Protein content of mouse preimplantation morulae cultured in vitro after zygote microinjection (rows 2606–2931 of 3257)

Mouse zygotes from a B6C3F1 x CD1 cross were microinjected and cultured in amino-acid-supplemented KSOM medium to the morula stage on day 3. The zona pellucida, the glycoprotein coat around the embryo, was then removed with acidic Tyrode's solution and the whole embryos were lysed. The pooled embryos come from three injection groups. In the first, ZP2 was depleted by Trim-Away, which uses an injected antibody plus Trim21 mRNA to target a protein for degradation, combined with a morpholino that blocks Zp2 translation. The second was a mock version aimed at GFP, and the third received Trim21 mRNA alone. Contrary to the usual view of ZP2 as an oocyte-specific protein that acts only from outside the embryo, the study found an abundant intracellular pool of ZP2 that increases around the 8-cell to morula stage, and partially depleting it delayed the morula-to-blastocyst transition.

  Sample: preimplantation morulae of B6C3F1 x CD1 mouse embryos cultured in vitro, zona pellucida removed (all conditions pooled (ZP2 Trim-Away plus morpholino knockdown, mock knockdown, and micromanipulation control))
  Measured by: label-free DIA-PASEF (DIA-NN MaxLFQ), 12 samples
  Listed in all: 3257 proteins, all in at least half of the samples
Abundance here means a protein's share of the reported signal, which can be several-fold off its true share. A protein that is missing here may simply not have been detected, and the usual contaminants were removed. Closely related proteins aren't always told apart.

| rank | gene | amount (ppm) |
| --- | --- | --- |
| 2606 | Slc1a1 | 26 |
| 2607 | Babam1 | 26 |
| 2608 | Rpl10a | 26 |
| 2609 | Supt4h1a/Supt4h1b | 26 |
| 2610 | Efl1 | 26 |
| 2611 | Ppil3 | 26 |
| 2612 | Tulp3 | 26 |
| 2613 | Lars2 | 26 |
| 2614 | Phldb3 | 26 |
| 2615 | Rtf1 | 26 |
| 2616 | Ogfod1 | 26 |
| 2617 | U2af1 | 26 |
| 2618 | Basp1 | 26 |
| 2619 | Abhd12 | 26 |
| 2620 | Hmmr | 26 |
| 2621 | Ipcef1 | 26 |
| 2622 | Myo1b | 26 |
| 2623 | Stx16 | 26 |
| 2624 | Ube4a | 26 |
| 2625 | Tmem43 | 25 |
| 2626 | Gpn1 | 25 |
| 2627 | Pdp1 | 25 |
| 2628 | Decr1 | 25 |
| 2629 | Tppp3 | 25 |
| 2630 | Pik3c3 | 25 |
| 2631 | Rbm7 | 25 |
| 2632 | Rab3gap1 | 25 |
| 2633 | Raly | 25 |
| 2634 | Cdc37l1 | 25 |
| 2635 | Bop1 | 25 |
| 2636 | Nlrp4c | 25 |
| 2637 | Lmo7 | 25 |
| 2638 | Dnajc15 | 25 |
| 2639 | Rela | 25 |
| 2640 | Tfe3 | 25 |
| 2641 | Nubpl | 25 |
| 2642 | Relch | 25 |
| 2643 | Rbpj | 25 |
| 2644 | Sap18 | 25 |
| 2645 | Rps6ka1 | 25 |
| 2646 | Fig4 | 25 |
| 2647 | Slu7 | 25 |
| 2648 | Ankrd10 | 25 |
| 2649 | Acad8 | 25 |
| 2650 | Synrg | 25 |
| 2651 | Atg101 | 25 |
| 2652 | Diaph1 | 24 |
| 2653 | Faf2 | 24 |
| 2654 | Xylb | 24 |
| 2655 | Ogfr | 24 |
| 2656 | Fut11 | 24 |
| 2657 | Pde6d | 24 |
| 2658 | Orc4 | 24 |
| 2659 | Tmem126a | 24 |
| 2660 | Cbx5 | 24 |
| 2661 | Dnaaf10 | 24 |
| 2662 | Herc4 | 24 |
| 2663 | Rnf214 | 24 |
| 2664 | Map4k5 | 24 |
| 2665 | Nudt8 | 24 |
| 2666 | Suz12 | 24 |
| 2667 | Fn1 | 24 |
| 2668 | Dpf2 | 24 |
| 2669 | Snx30 | 24 |
| 2670 | Agfg2 | 24 |
| 2671 | Cetn3 | 24 |
| 2672 | Tdpoz4 | 24 |
| 2673 | Stt3b | 24 |
| 2674 | Stam | 24 |
| 2675 | Prpf39 | 24 |
| 2676 | Tnpo3 | 24 |
| 2677 | Armc6 | 24 |
| 2678 | Mthfsl | 24 |
| 2679 | Hmgcl | 24 |
| 2680 | Timm44 | 24 |
| 2681 | Dkc1 | 24 |
| 2682 | Eml2 | 24 |
| 2683 | Bub1 | 23 |
| 2684 | Ybx3 | 23 |
| 2685 | Pelp1 | 23 |
| 2686 | Epb41l2 | 23 |
| 2687 | Stn1 | 23 |
| 2688 | Bloc1s2 | 23 |
| 2689 | Urod | 23 |
| 2690 | Akt1s1 | 23 |
| 2691 | Mrps9 | 23 |
| 2692 | Scrn3 | 23 |
| 2693 | Gcdh | 23 |
| 2694 | Mrpl45 | 23 |
| 2695 | Sardh | 23 |
| 2696 | Ppp2r5d | 23 |
| 2697 | Htatsf1 | 23 |
| 2698 | Ccdc127 | 23 |
| 2699 | Metap1 | 23 |
| 2700 | Cwf19l1 | 23 |
| 2701 | Znf622 | 23 |
| 2702 | Vps25 | 23 |
| 2703 | Dnajb14 | 23 |
| 2704 | Timm8b | 23 |
| 2705 | Hykk | 23 |
| 2706 | Slirp | 23 |
| 2707 | Adat2 | 23 |
| 2708 | Med4 | 23 |
| 2709 | Naa40 | 23 |
| 2710 | Plekhf2 | 23 |
| 2711 | Erp44 | 23 |
| 2712 | Mtmr7 | 23 |
| 2713 | Faim | 23 |
| 2714 | Med31 | 23 |
| 2715 | Rnf2 | 23 |
| 2716 | Odc1 | 23 |
| 2717 | Ube2o | 23 |
| 2718 | Dnph1 | 23 |
| 2719 | Fech | 23 |
| 2720 | Fen1 | 22 |
| 2721 | Hif1an | 22 |
| 2722 | Lias | 22 |
| 2723 | Ndufa12 | 22 |
| 2724 | Vipas39 | 22 |
| 2725 | Mrpl37 | 22 |
| 2726 | Prkaca | 22 |
| 2727 | Mtch1 | 22 |
| 2728 | Ccdc97 | 22 |
| 2729 | Xab2 | 22 |
| 2730 | Coq5 | 22 |
| 2731 | Ptdss2 | 22 |
| 2732 | Anpep | 22 |
| 2733 | Pramel5 | 22 |
| 2734 | Prrc2c | 22 |
| 2735 | Taf12 | 22 |
| 2736 | Smn1 | 22 |
| 2737 | Hspa14 | 22 |
| 2738 | Dbndd1 | 22 |
| 2739 | Cdc40 | 22 |
| 2740 | Memo1 | 22 |
| 2741 | Depdc7 | 22 |
| 2742 | Keap1 | 22 |
| 2743 | Aarsd1 | 22 |
| 2744 | Cstf3 | 22 |
| 2745 | Ube2r2 | 22 |
| 2746 | Kdm1a | 21 |
| 2747 | Nop56 | 21 |
| 2748 | Cyrib | 21 |
| 2749 | Gatad2b | 21 |
| 2750 | Dhodh | 21 |
| 2751 | Pole4 | 21 |
| 2752 | Sugp1 | 21 |
| 2753 | Mccc2 | 21 |
| 2754 | Pdlim7 | 21 |
| 2755 | Llgl2 | 21 |
| 2756 | Med22 | 21 |
| 2757 | Bcl2l1 | 21 |
| 2758 | Gga3 | 21 |
| 2759 | Parn | 21 |
| 2760 | Bola3 | 21 |
| 2761 | Isoc1 | 21 |
| 2762 | Misp3 | 21 |
| 2763 | Ncln | 21 |
| 2764 | Nmd3 | 21 |
| 2765 | Kti12 | 21 |
| 2766 | Slc25a22 | 21 |
| 2767 | Rap2b | 21 |
| 2768 | Cdk2ap1 | 21 |
| 2769 | Polr2a | 21 |
| 2770 | Slc4a1ap | 21 |
| 2771 | Gab1 | 21 |
| 2772 | Sh3bgrl | 21 |
| 2773 | Mtr | 21 |
| 2774 | Slc39a4 | 21 |
| 2775 | Dbt | 21 |
| 2776 | Haus4 | 21 |
| 2777 | Chchd2 | 21 |
| 2778 | Capn7 | 21 |
| 2779 | Psmg1 | 21 |
| 2780 | Preb | 21 |
| 2781 | Rps26 | 20 |
| 2782 | Reps1 | 20 |
| 2783 | Ranbp10 | 20 |
| 2784 | Tprg1l | 20 |
| 2785 | Galnt1 | 20 |
| 2786 | Smarca5 | 20 |
| 2787 | Pnpo | 20 |
| 2788 | Rasa2 | 20 |
| 2789 | Itgb5 | 20 |
| 2790 | Dcaf11 | 20 |
| 2791 | Polr3h | 20 |
| 2792 | Atxn3 | 20 |
| 2793 | Itfg1 | 20 |
| 2794 | Ccdc22 | 20 |
| 2795 | Rpl29 | 20 |
| 2796 | Dph2 | 20 |
| 2797 | Acss2 | 20 |
| 2798 | Rcn2 | 20 |
| 2799 | Slc25a12 | 20 |
| 2800 | Nxf1 | 20 |
| 2801 | Sike1 | 20 |
| 2802 | Gatd1 | 20 |
| 2803 | Blzf1 | 20 |
| 2804 | Cdc123 | 20 |
| 2805 | Surf1 | 20 |
| 2806 | Smc4 | 20 |
| 2807 | Itpkc | 20 |
| 2808 | Ptpn12 | 20 |
| 2809 | Actr5 | 20 |
| 2810 | Osgep | 20 |
| 2811 | Iqgap2 | 20 |
| 2812 | Parp12 | 20 |
| 2813 | Rfc4 | 20 |
| 2814 | Nt5dc1 | 20 |
| 2815 | Med1 | 19 |
| 2816 | Ahcyl2 | 19 |
| 2817 | Qrich1 | 19 |
| 2818 | Spint1 | 19 |
| 2819 | Mrpl18 | 19 |
| 2820 | Larp4b | 19 |
| 2821 | Niban2 | 19 |
| 2822 | Selenot | 19 |
| 2823 | Snrnp27 | 19 |
| 2824 | Zfyve19 | 19 |
| 2825 | Asrgl1 | 19 |
| 2826 | Cdkn2aip | 19 |
| 2827 | Commd2 | 19 |
| 2828 | Rnf113a2 | 19 |
| 2829 | Fuca1 | 19 |
| 2830 | Sec14l3 | 19 |
| 2831 | Kbtbd7 | 19 |
| 2832 | Cdc73 | 19 |
| 2833 | Dnajc21 | 19 |
| 2834 | Nt5c2 | 19 |
| 2835 | Gtf2h5 | 19 |
| 2836 | Pepd | 19 |
| 2837 | Nbas | 19 |
| 2838 | Pigk | 19 |
| 2839 | Eif3a | 19 |
| 2840 | Hook3 | 19 |
| 2841 | Vps51 | 19 |
| 2842 | Usp4 | 19 |
| 2843 | Dnajc19 | 19 |
| 2844 | Gan | 19 |
| 2845 | Trappc13 | 19 |
| 2846 | Riox2 | 19 |
| 2847 | Golph3l | 19 |
| 2848 | Dpm1 | 19 |
| 2849 | Shtn1 | 19 |
| 2850 | Arid1a | 19 |
| 2851 | Gsk3a | 19 |
| 2852 | Mrpl28 | 19 |
| 2853 | Cmtr1 | 19 |
| 2854 | Thoc1 | 19 |
| 2855 | Rbm38/Rbm24 | 19 |
| 2856 | Csnk1a1 | 18 |
| 2857 | Strn4 | 18 |
| 2858 | Tbc1d13 | 18 |
| 2859 | Map2k2 | 18 |
| 2860 | Pi4k2a | 18 |
| 2861 | Rsrc1 | 18 |
| 2862 | Ndrg3 | 18 |
| 2863 | Mrpl58 | 18 |
| 2864 | Ilf3 | 18 |
| 2865 | Wdr13 | 18 |
| 2866 | Trmt10c | 18 |
| 2867 | Arhgap17 | 18 |
| 2868 | Galt | 18 |
| 2869 | Fem1b | 18 |
| 2870 | Sp140l2 | 18 |
| 2871 | Clvs2 | 18 |
| 2872 | Selenbp2 | 18 |
| 2873 | Cert1 | 18 |
| 2874 | Utp6 | 18 |
| 2875 | Smc3 | 18 |
| 2876 | Cdc42bpb | 18 |
| 2877 | Odf2 | 18 |
| 2878 | Lgals6 | 18 |
| 2879 | Nop58 | 18 |
| 2880 | Larp1 | 18 |
| 2881 | Vcpip1 | 18 |
| 2882 | Arf4 | 18 |
| 2883 | Ddrgk1 | 18 |
| 2884 | Atp6v1d | 18 |
| 2885 | Pgm3 | 18 |
| 2886 | Kif2c | 18 |
| 2887 | Slmap | 18 |
| 2888 | Slc7a6os | 18 |
| 2889 | Slk | 18 |
| 2890 | Esyt1 | 18 |
| 2891 | Mcur1 | 18 |
| 2892 | Trappc11 | 18 |
| 2893 | Q9D9H8 | 18 |
| 2894 | Stk38 | 18 |
| 2895 | Phospho2 | 18 |
| 2896 | Gpn3 | 17 |
| 2897 | Sec14l2 | 17 |
| 2898 | Cpped1 | 17 |
| 2899 | Mettl26 | 17 |
| 2900 | Os9 | 17 |
| 2901 | Gemin6 | 17 |
| 2902 | Atp6v0a4 | 17 |
| 2903 | Trappc8 | 17 |
| 2904 | Asdurf | 17 |
| 2905 | Cyp2s1 | 17 |
| 2906 | Fam136a | 17 |
| 2907 | Gprc5a | 17 |
| 2908 | Nrbf2 | 17 |
| 2909 | Matr3 | 17 |
| 2910 | Aamdc | 17 |
| 2911 | Abraxas2 | 17 |
| 2912 | Coq7 | 17 |
| 2913 | Gmnn | 17 |
| 2914 | Focad | 17 |
| 2915 | Haus7 | 17 |
| 2916 | Hdhd2 | 17 |
| 2917 | Pctp | 17 |
| 2918 | Krt7 | 17 |
| 2919 | Blvrb | 17 |
| 2920 | Smpd1 | 17 |
| 2921 | Gspt2 | 17 |
| 2922 | Pxmp2 | 17 |
| 2923 | Ap3m1 | 17 |
| 2924 | Ado | 17 |
| 2925 | Med20 | 17 |
| 2926 | Pygl | 17 |
| 2927 | Nup88 | 17 |
| 2928 | Lamc1 | 16 |
| 2929 | Trim33 | 16 |
| 2930 | Mthfd1l | 16 |
| 2931 | Cyfip1 | 16 |